Mus musculus Scm-like with four MBT domains protein 2 (Sfmbt2)

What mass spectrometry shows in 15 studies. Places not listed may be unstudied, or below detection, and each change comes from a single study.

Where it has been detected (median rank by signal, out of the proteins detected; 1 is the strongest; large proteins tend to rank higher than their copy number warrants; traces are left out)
pluripotent stem cells; no. 3200 of 7000 (1 study)
spermatogonia; no. 3700 of 5900 (2 studies, 3100 to 4200)
spermatocytes; no. 4400 of 7000 (1 study)
embryonic stem cells; no. 4800 of 7000 (2 studies, 4500 to 5100)
Neuro-2a cells; no. 4900 of 7200 (2 studies, 4800 to 4900)

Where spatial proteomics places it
mitochondrion; liver

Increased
2i + LIF medium vs serum + LIF medium [46C mouse embryonic stem cells]: 1.9x (n=2)
Kdm5b knockout pool vs wild type [immortalized adult-derived mouse microglial (IMG) cells]: 1.5x (n=3)

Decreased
96 h vs 0 h [mouse embryonic stem cell-derived gastruloids]: quantified only in 0 h (n=3)
120 h vs 0 h [mouse embryonic stem cell-derived gastruloids]: quantified only in 0 h (n=3)
tirapazamine-resistant subline (kept in 5 µM tirapazamine) vs parental line [mouse MH22a hepatoma cells]: 1.8x (n=3)
zygotene vs leptotene spermatocytes [sorted male germ cells from mouse testis]: 6.5x (n=3)
retinoic acid (36 h) vs untreated [in vitro cultured undifferentiated spermatogonia from mouse testis]: 1.3x (n=3)

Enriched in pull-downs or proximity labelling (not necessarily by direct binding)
BirA*-LSD1 pull-down vs BirA*-NLS, retinoic acid for 24 h [streptavidin pull-downs from mouse embryonic stem cells stably expressing BirA* fusion proteins]: quantified only in LSD1 24 h (n=4)
BirA*-LSD1 pull-down vs BirA*-NLS, retinoic acid for 66 h [streptavidin pull-downs from mouse embryonic stem cells stably expressing BirA* fusion proteins]: quantified only in LSD1 66 h (n=4)

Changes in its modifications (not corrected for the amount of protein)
S497 phosphorylation (Q5DTW2): HBSS starvation (1 h) vs fed DMEM, in ULK1-re-expressing cells [ULK1/ULK2 double knockout mouse embryonic fibroblasts]: 2.5x lower (n=5)
S854 phosphorylation (Q5DTW2): JAK2 V617F vs wild-type JAK2, both untreated [mouse Ba/F3 pro-B cells expressing JAK2]: 1.7x lower (n=4)